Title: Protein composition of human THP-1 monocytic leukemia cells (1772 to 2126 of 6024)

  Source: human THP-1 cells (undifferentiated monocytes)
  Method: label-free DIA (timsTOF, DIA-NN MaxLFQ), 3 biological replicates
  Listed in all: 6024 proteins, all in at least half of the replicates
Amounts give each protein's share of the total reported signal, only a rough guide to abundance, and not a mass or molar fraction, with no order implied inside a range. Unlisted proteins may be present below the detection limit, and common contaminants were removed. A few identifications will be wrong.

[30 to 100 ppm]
gene_name	protein
AAMDC	Mth938 domain-containing protein
AASDHPPT	L-aminoadipate-semialdehyde dehydrogenase-phosphopantetheinyl transferase
ABCF2	ATP-binding cassette sub-family F member 2
ABHD12	Lysophosphatidylserine lipase ABHD12
ABHD14B	Putative protein-lysine deacylase ABHD14B
ABI1	Abl interactor 1
ACTR1A	Alpha-centractin
ADGB	Androglobin
AHCYL1	S-adenosylhomocysteine hydrolase-like protein 1
AIG1	Androgen-induced gene 1 protein
AK1	Adenylate kinase isoenzyme 1
ALDH1L2	Mitochondrial 10-formyltetrahydrofolate dehydrogenase
AMPD2	AMP deaminase 2
AP3D1	AP-3 complex subunit delta-1
AP3M1	AP-3 complex subunit mu-1
APBB1IP	Amyloid beta A4 precursor protein-binding family B member 1-interacting protein
APIP	Methylthioribulose-1-phosphate dehydratase
ARAF	Serine/threonine-protein kinase A-Raf
ARFGAP2	ADP-ribosylation factor GTPase-activating protein 2
ARHGAP15	Rho GTPase-activating protein 15
ARSB	Arylsulfatase B
ATG7	Ubiquitin-like modifier-activating enzyme ATG7
ATG9A	Autophagy-related protein 9A
ATP6V1D	V-type proton ATPase subunit D
ATP6V1E1	V-type proton ATPase subunit E 1
BCAS2	Pre-mRNA-splicing factor SPF27
BRD4	Bromodomain-containing protein 4
BST1	ADP-ribosyl cyclase/cyclic ADP-ribose hydrolase 2
CARM1	Histone-arginine methyltransferase CARM1
CBL	E3 ubiquitin-protein ligase CBL
CBX1	Chromobox protein homolog 1
CCDC6	Coiled-coil domain-containing protein 6
CCDC97	Coiled-coil domain-containing protein 97
CCNK	Cyclin-K
CD46	Membrane cofactor protein
CDC16	Cell division cycle protein 16 homolog
CDC73	Parafibromin
CDK12	Cyclin-dependent kinase 12
CDK2AP1	Cyclin-dependent kinase 2-associated protein 1
CGGBP1	CGG triplet repeat-binding protein 1
CHAMP1	Chromosome alignment-maintaining phosphoprotein 1
CHRAC1	Chromatin accessibility complex protein 1
CISD2	CDGSH iron-sulfur domain-containing protein 2
CKAP5	Cytoskeleton-associated protein 5
CNOT2	CCR4-NOT transcription complex subunit 2
CNOT9	CCR4-NOT transcription complex subunit 9
COPS5	COP9 signalosome complex subunit 5
COPS7B	COP9 signalosome complex subunit 7b
CPM	Carboxypeptidase M
CPOX	Oxygen-dependent coproporphyrinogen-III oxidase, mitochondrial
CSNK1A1	Casein kinase I isoform alpha
CSNK2A1	Casein kinase II subunit alpha
CST3	Cystatin-C
CTBP2	C-terminal-binding protein 2
CUL2	Cullin-2
CUL5	Cullin-5
DAP3	Small ribosomal subunit protein mS29
DARS2	Aspartate--tRNA ligase, mitochondrial
DCAF13	DDB1- and CUL4-associated factor 13
DCTN3	Dynactin subunit 3
DDRGK1	DDRGK domain-containing protein 1
DDX3Y	ATP-dependent RNA helicase DDX3Y
DDX49	Probable ATP-dependent RNA helicase DDX49
DDX50	ATP-dependent RNA helicase DDX50
DDX54	ATP-dependent RNA helicase DDX54
DDX56	Probable ATP-dependent RNA helicase DDX56
DEF6	Differentially expressed in FDCP 6 homolog
DERPC	Decreased expression in renal and prostate cancer protein
DHRS9	Dehydrogenase/reductase SDR family member 9
DHX16	Pre-mRNA-splicing factor ATP-dependent RNA helicase DHX16
DNAJA3	DnaJ homolog subfamily A member 3, mitochondrial
DNAJC9	DnaJ homolog subfamily C member 9
DPF2	Zinc finger protein ubi-d4
DRAP1	Dr1-associated corepressor
DRG2	Developmentally-regulated GTP-binding protein 2
DYNC1I2	Cytoplasmic dynein 1 intermediate chain 2
ECM1	Extracellular matrix protein 1
EHD4	EH domain-containing protein 4
EIF2B2	Translation initiation factor eIF2B subunit beta
EIF2B4	Translation initiation factor eIF2B subunit delta
EIF2B5	Translation initiation factor eIF2B subunit epsilon
EIF4EBP1	Eukaryotic translation initiation factor 4E-binding protein 1
ELMO2	Engulfment and cell motility protein 2
ENOPH1	Enolase-phosphatase E1
ERGIC3	Endoplasmic reticulum-Golgi intermediate compartment protein 3
ERI3	ERI1 exoribonuclease 3
ERLIN2	Erlin-2
EXOSC1	Exosome complex component CSL4
EXOSC5	Exosome complex component RRP46
EXOSC7	Exosome complex component RRP42
EXOSC9	Exosome complex component RRP45
FADS2	Acyl-CoA 6-desaturase
FAM107B	Protein FAM107B
FDFT1	Squalene synthase
FLAD1	FAD synthase
FMR1	Fragile X messenger ribonucleoprotein 1
FTO	Alpha-ketoglutarate-dependent dioxygenase FTO
GABPA	GA-binding protein alpha chain
GALK1	Galactokinase
GALNT1	Polypeptide N-acetylgalactosaminyltransferase 1
GCA	Grancalcin
GCLM	Glutamate--cysteine ligase regulatory subunit
GCSH	Glycine cleavage system H protein, mitochondrial
GGH	Gamma-glutamyl hydrolase
GIGYF2	GRB10-interacting GYF protein 2
GIT2	ARF GTPase-activating protein GIT2
GLG1	Golgi apparatus protein 1
GM2A	Ganglioside GM2 activator
GNAQ	Guanine nucleotide-binding protein G(q) subunit alpha
GOPC	Golgi-associated PDZ and coiled-coil motif-containing protein
GOT1	Aspartate aminotransferase, cytoplasmic
GRN	Progranulin
HAGH	Hydroxyacylglutathione hydrolase, mitochondrial
HDGFL2	Hepatoma-derived growth factor-related protein 2
HGH1	Protein HGH1 homolog
HIBADH	3-hydroxyisobutyrate dehydrogenase, mitochondrial
HPCAL1	Hippocalcin-like protein 1
HSPA14	Heat shock 70 kDa protein 14
HSPBP1	Hsp70-binding protein 1
HTRA2	Serine protease HTRA2, mitochondrial
HVCN1	Voltage-gated hydrogen channel 1
IGBP1	Immunoglobulin-binding protein 1
IMPA2	Inositol monophosphatase 2
INPPL1	Phosphatidylinositol 3,4,5-trisphosphate 5-phosphatase 2
INSR	Insulin receptor
IRAG2	Inositol 1,4,5-triphosphate receptor associated 2
IWS1	Protein IWS1 homolog
JPT1	Jupiter microtubule associated homolog 1
KIF2A	Kinesin-like protein KIF2A
KTI12	Protein KTI12 homolog
KTN1	Kinectin
LAIR1	Leukocyte-associated immunoglobulin-like receptor 1
LAMTOR3	Ragulator complex protein LAMTOR3
LANCL1	Glutathione S-transferase LANCL1
LEMD2	LEM domain-containing protein 2
LGALS3	Galectin-3
LGALS9	Galectin-9
LIPA	Lysosomal acid lipase/cholesteryl ester hydrolase
LSM14A	Protein LSM14 homolog A
LYAR	Cell growth-regulating nucleolar protein
MAP1S	Microtubule-associated protein 1S
MAP2K1	Dual specificity mitogen-activated protein kinase kinase 1
MAPKAPK3	MAP kinase-activated protein kinase 3
MCCC2	Methylcrotonoyl-CoA carboxylase beta chain, mitochondrial
MDN1	Midasin
MEMO1	Protein MEMO1
METAP1	Methionine aminopeptidase 1
METAP2	Methionine aminopeptidase 2
MFAP1	Microfibrillar-associated protein 1
MFSD1	Lysosomal dipeptide transporter MFSD1
MFSD10	Major facilitator superfamily domain-containing protein 10
MGAT2	Alpha-1,6-mannosyl-glycoprotein 2-beta-N-acetylglucosaminyltransferase
MMP14	Matrix metalloproteinase-14
MPC1	Mitochondrial pyruvate carrier 1
MPG	DNA-3-methyladenine glycosylase
MRPL11	Large ribosomal subunit protein uL11m
MRPL17	Large ribosomal subunit protein bL17m
MRPL18	Large ribosomal subunit protein uL18m
MRPL19	Large ribosomal subunit protein bL19m
MRPL21	Large ribosomal subunit protein bL21m
MRPL37	Large ribosomal subunit protein mL37
MRPL43	Large ribosomal subunit protein mL43
MRPL58	Large ribosomal subunit protein mL62
MRPL9	Large ribosomal subunit protein bL9m
MRPS10	Small ribosomal subunit protein uS10m
MRPS26	Small ribosomal subunit protein mS26
MRPS27	Small ribosomal subunit protein mS27
MRPS31	Small ribosomal subunit protein mS31
MSH2	DNA mismatch repair protein Msh2
MSTO1	Protein misato homolog 1
MYBBP1A	Myb-binding protein 1A
MYG1	MYG1 exonuclease
NAE1	NEDD8-activating enzyme E1 regulatory subunit
NAMPT	Nicotinamide phosphoribosyltransferase
NAPG	Gamma-soluble NSF attachment protein
NCKAP1L	Nck-associated protein 1-like
NDUFA5	NADH dehydrogenase [ubiquinone] 1 alpha subcomplex subunit 5
NDUFB3	NADH dehydrogenase [ubiquinone] 1 beta subcomplex subunit 3
NDUFB8	NADH dehydrogenase [ubiquinone] 1 beta subcomplex subunit 8, mitochondrial
NDUFC2	NADH dehydrogenase [ubiquinone] 1 subunit C2
NDUFS4	NADH dehydrogenase [ubiquinone] iron-sulfur protein 4, mitochondrial
NDUFS7	NADH dehydrogenase [ubiquinone] iron-sulfur protein 7, mitochondrial
NFKB1	Nuclear factor NF-kappa-B p105 subunit
NIF3L1	NIF3-like protein 1
NIFK	MKI67 FHA domain-interacting nucleolar phosphoprotein
NIPSNAP1	Protein NipSnap homolog 1
NIT1	Deaminated glutathione amidase
NOL11	Nucleolar protein 11
NOP16	Nucleolar protein 16
NPLOC4	Nuclear protein localization protein 4 homolog
NPM3	Nucleoplasmin-3
NPTN	Neuroplastin
NSA2	Ribosome biogenesis protein NSA2 homolog
NSMAF	Protein FAN
NUBP1	Cytosolic Fe-S cluster assembly factor NUBP1
NUCB1	Nucleobindin-1
NUDCD2	NudC domain-containing protein 2
NUDCD3	NudC domain-containing protein 3
NUFIP2	FMR1-interacting protein NUFIP2
NUP107	Nuclear pore complex protein Nup107
NUP155	Nuclear pore complex protein Nup155
NUP160	Nuclear pore complex protein Nup160
NUP188	Nucleoporin NUP188
NUP214	Nuclear pore complex protein Nup214
NUP43	Nucleoporin Nup43
NUP50	Nuclear pore complex protein Nup50
NUP54	Nucleoporin p54
NUP62	Nuclear pore glycoprotein p62
NUP85	Nuclear pore complex protein Nup85
NUP88	Nuclear pore complex protein Nup88
NUP98	Nuclear pore complex protein Nup98-Nup96
OGA	Protein O-GlcNAcase
OSBP	Oxysterol-binding protein 1
OSGEP	tRNA N6-adenosine threonylcarbamoyltransferase
OTULINL	Inactive ubiquitin thioesterase OTULINL
OXSR1	Serine/threonine-protein kinase OSR1
PCK2	Phosphoenolpyruvate carboxykinase [GTP], mitochondrial
PCYT2	Ethanolamine-phosphate cytidylyltransferase
PDCD11	Protein RRP5 homolog
PDCL3	Phosducin-like protein 3
PDLIM7	PDZ and LIM domain protein 7
PDS5B	Sister chromatid cohesion protein PDS5 homolog B
PEX14	Peroxisomal membrane protein PEX14
PGGT1B	Geranylgeranyl transferase type-1 subunit beta
PHPT1	14 kDa phosphohistidine phosphatase
PIGT	GPI-anchor transamidase component PIGT
PIH1D1	PIH1 domain-containing protein 1
PIK3CD	Phosphatidylinositol 4,5-bisphosphate 3-kinase catalytic subunit delta isoform
PIN4	Peptidyl-prolyl cis-trans isomerase NIMA-interacting 4
PLAA	Phospholipase A-2-activating protein
PLRG1	Pleiotropic regulator 1
PLXNB2	Plexin-B2
PMPCA	Mitochondrial-processing peptidase subunit alpha
PMVK	Phosphomevalonate kinase
PNO1	RNA-binding protein PNO1
POGZ	Pogo transposable element with ZNF domain
POLDIP3	Polymerase delta-interacting protein 3
POLR2A	DNA-directed RNA polymerase II subunit RPB1
POLR2C	DNA-directed RNA polymerase II subunit RPB3
POLR2J	DNA-directed RNA polymerase II subunit RPB11-a
POR	NADPH--cytochrome P450 reductase
PPIL4	Peptidyl-prolyl cis-trans isomerase-like 4
PPP1R12A	Protein phosphatase 1 regulatory subunit 12A
PPP1R27	Protein phosphatase 1 regulatory subunit 27
PPP3R1	Calcineurin subunit B type 1
PPP4C	Serine/threonine-protein phosphatase 4 catalytic subunit
PPP6R1	Serine/threonine-protein phosphatase 6 regulatory subunit 1
PRKAG1	5'-AMP-activated protein kinase subunit gamma-1
PRKCB	Protein kinase C beta type
PRPF4	U4/U6 small nuclear ribonucleoprotein Prp4
PRTN3	Myeloblastin
PSMD5	26S proteasome non-ATPase regulatory subunit 5
PSME3IP1	PSME3-interacting protein
PSMG2	Proteasome assembly chaperone 2
PTBP3	Polypyrimidine tract-binding protein 3
PTCD3	Small ribosomal subunit protein mS39
PTPN9	Tyrosine-protein phosphatase non-receptor type 9
Q6ZSR9	Uncharacterized protein FLJ45252
QRICH1	Transcriptional regulator QRICH1
RAB3GAP2	Rab3 GTPase-activating protein non-catalytic subunit
RAB4A	Ras-related protein Rab-4A
RAB9A	Ras-related protein Rab-9A
RABEP2	Rab GTPase-binding effector protein 2
RABGGTB	Geranylgeranyl transferase type-2 subunit beta
RABIF	Guanine nucleotide exchange factor MSS4
RABL3	Rab-like protein 3
RABL6	Rab-like protein 6
RAD21	Double-strand-break repair protein rad21 homolog
RAP1GDS1	Rap1 GTPase-GDP dissociation stimulator 1
RASSF2	Ras association domain-containing protein 2
RBM22	Pre-mRNA-splicing factor RBM22
RBM26	RNA-binding protein 26
RBM34	RNA-binding protein 34
RCSD1	CapZ-interacting protein
RFC3	Replication factor C subunit 3
RFC4	Replication factor C subunit 4
RIOK3	Serine/threonine-protein kinase RIO3
RNF169	E3 ubiquitin-protein ligase RNF169
RNMT	mRNA cap guanine-N(7) methyltransferase
ROCK1	Rho-associated protein kinase 1
RP2	Protein XRP2
RPA2	Replication protein A 32 kDa subunit
RPAP3	RNA polymerase II-associated protein 3
RPL7L1	Ribosomal protein uL30-like
RPRD1B	Regulation of nuclear pre-mRNA domain-containing protein 1B
RPS4Y1	Small ribosomal subunit protein eS4, Y isoform 1
RPS6KA1	Ribosomal protein S6 kinase alpha-1
RRP1B	Ribosomal RNA processing protein 1 homolog B
RTCA	RNA 3'-terminal phosphate cyclase
RUFY1	RUN and FYVE domain-containing protein 1
SAMM50	Sorting and assembly machinery component 50 homolog
SCARB1	Scavenger receptor class B member 1
SCARB2	Lysosome membrane protein 2
SCD	Stearoyl-CoA desaturase
SEC24A	Protein transport protein Sec24A
SEPTIN9	Septin-9
SERPINB10	Serpin B10
SH3BP1	SH3 domain-binding protein 1
SH3GLB1	Endophilin-B1
SKIC8	Superkiller complex protein 8
SLC30A7	Zinc transporter 7
SLFN11	Schlafen family member 11
SNTB1	Beta-1-syntrophin
SNX12	Sorting nexin-12
SNX6	Sorting nexin-6
SPRYD7	SPRY domain-containing protein 7
SRSF10	Serine/arginine-rich splicing factor 10
SSU72	RNA polymerase II subunit A C-terminal domain phosphatase SSU72
STAU1	Double-stranded RNA-binding protein Staufen homolog 1
STING1	Stimulator of interferon genes protein
SUN2	SUN domain-containing protein 2
SUPT4H1	Transcription elongation factor SPT4
SUPT6H	Transcription elongation factor SPT6
SWAP70	Switch-associated protein 70
SYK	Tyrosine-protein kinase SYK
TAP2	Antigen peptide transporter 2
TARS2	Threonine--tRNA ligase, mitochondrial
TBC1D10B	TBC1 domain family member 10B
TBC1D24	TBC1 domain family member 24
TBC1D2B	TBC1 domain family member 2B
TBCE	Tubulin-specific chaperone E
THOC3	THO complex subunit 3
THOC6	THO complex subunit 6
THUMPD1	THUMP domain-containing protein 1
TIMM10	Mitochondrial import inner membrane translocase subunit Tim10
TIMM8B	Mitochondrial import inner membrane translocase subunit Tim8 B
TMED5	Transmembrane emp24 domain-containing protein 5
TMEM30A	Cell cycle control protein 50A
TMEM33	Transmembrane protein 33
TOMM70	Mitochondrial import receptor subunit TOM70
TOR1AIP2	Torsin-1A-interacting protein 2
TRMT2A	tRNA (uracil-5-)-methyltransferase homolog A
TSC22D4	TSC22 domain family protein 4
TSG101	Tumor susceptibility gene 101 protein
TST	Thiosulfate sulfurtransferase
TTN	Titin
TTYH3	Protein tweety homolog 3
TUBGCP3	Gamma-tubulin complex component 3
TXNDC9	Thioredoxin domain-containing protein 9
UBA5	Ubiquitin-like modifier-activating enzyme 5
UBA6	Ubiquitin-like modifier-activating enzyme 6
UBR4	E3 ubiquitin-protein ligase UBR4
UBXN4	UBX domain-containing protein 4
UGDH	UDP-glucose 6-dehydrogenase
UNC13D	Protein unc-13 homolog D
UQCRQ	Cytochrome b-c1 complex subunit 8
VPS4A	Vacuolar protein sorting-associated protein 4A
WASF2	Actin-binding protein WASF2
WDR70	WD repeat-containing protein 70
WNK1	Serine/threonine-protein kinase WNK1
XAB2	Pre-mRNA-splicing factor SYF1
XPO7	Exportin-7
XRCC1	DNA repair protein XRCC1
ZC3HAV1	Zinc finger CCCH-type antiviral protein 1
ZMAT2	Zinc finger matrin-type protein 2